== Caspase-3 (Casp3) in Rattus norvegicus ==

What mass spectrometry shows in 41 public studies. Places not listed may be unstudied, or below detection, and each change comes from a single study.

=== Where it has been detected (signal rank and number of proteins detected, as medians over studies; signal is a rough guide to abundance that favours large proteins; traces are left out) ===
• cortical neurons | rank 910 of 3300 (2 studies, 550 to 1300)
• oligodendrocyte precursor cells | rank 970 of 3400 (1 study)
• INS-1E cells | rank 1300 of 6300 (2 studies, 1100 to 1600)
• NR8383 cells | rank 1500 of 6000 (1 study)
• INS-1 832/13 cells | rank 1100 of 3200 (1 study)
• thymus | rank 1400 of 3800 (1 study)
• INS-1 cells | rank 1800 of 5000 (1 study)
• cultured neuronal cells | rank 2100 of 6300 (1 study)
• lung | rank 2100 of 6400 (2 studies, 1900 to 2400)
• spleen | rank 1400 of 2600 (1 study)
• heart primordium | rank 2300 of 7200 (1 study)
• liver | rank 1800 of 3800 (6 studies, 1300 to 2900)
• RCS cells | rank 1800 of 3400 (1 study)
• spinal cord | rank 2500 of 6600 (3 studies, 2100 to 4700)
• PC12 cells | rank 1800 of 2900 (2 studies, 1100 to 2500)
• astrocytes | rank 2200 of 3700 (1 study)
• bone marrow mesenchymal stromal cells | rank 3100 of 7300 (1 study)
• primitive heart tube | rank 3200 of 7100 (1 study)
• lateral septum | rank 2400 of 3800 (1 study)
• brain | rank 3000 of 5700 (2 studies, 1300 to 4700)
• frontal cortex | rank 3700 of 6700 (1 study)
• cardiomyocytes | rank 3100 of 4700 (2 studies, 2500 to 3700)
• neurointermediate lobe of pituitary | rank 4000 of 7300 (2 studies, 3600 to 4400)
• kidney tubules | rank 3700 of 5900 (1 study)
• hippocampus | rank 4500 of 8500 (2 studies, 4000 to 5100)
• glomerulus | rank 3900 of 6200 (1 study)
• kidney | rank 4600 of 7600 (2 studies, 4400 to 4800)

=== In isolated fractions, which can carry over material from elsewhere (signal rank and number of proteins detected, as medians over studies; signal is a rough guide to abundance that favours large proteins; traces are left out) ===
• INS-1E cells, cytoplasm | rank 730 of 6800 (1 study)

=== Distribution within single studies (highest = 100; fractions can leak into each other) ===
• fractions of INS-1E cells: cytoplasm 100, whole 30, membranes 1, nucleus 1

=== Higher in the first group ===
• Tbx18 transduction vs GFP transduction — neonatal rat ventricular myocytes in culture — 1.5× (n=5)

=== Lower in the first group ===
• 7-day myotubes vs undifferentiated myoblasts — membrane-enriched fraction of rat L6 myoblast cell line differentiated into myotubes — 1.5× (n=3)
• Torin1 vs untreated, wild type — rat RCS chondrosarcoma cells — 1.7× (n=4)
• Torin1 vs untreated, Tex264 knockout — rat RCS chondrosarcoma cells — 1.8× (n=4)

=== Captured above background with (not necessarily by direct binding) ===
• wild-type 14-3-3 pull-down vs K49E mutant 14-3-3 pull-down, both with vehicle — GST-14-3-3 epsilon pull-downs from cortical neuron lysate of embryonic rats — quantified only in WT vehicle (n=3)

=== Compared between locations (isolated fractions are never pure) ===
• cytoplasm vs total lysate — Rattus norvegicus INS-1E cells — 2.5× higher (n=3)
• membrane fraction vs total lysate — Rattus norvegicus INS-1E cells — 49× lower (n=3)
• nucleus vs total lysate — Rattus norvegicus INS-1E cells — 39× lower (n=3)
• liver vs brain — Rattus norvegicus — 4.6× higher (n=8, technical repeats)
• testis vs liver, both fresh frozen — Rattus norvegicus — quantified only in liver frozen (n=4)

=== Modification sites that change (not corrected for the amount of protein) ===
• S12 phosphorylation (P55213): hyperosmotic stress vs untreated — differentiated rat L6 myotubes — 1.9× higher (n=3)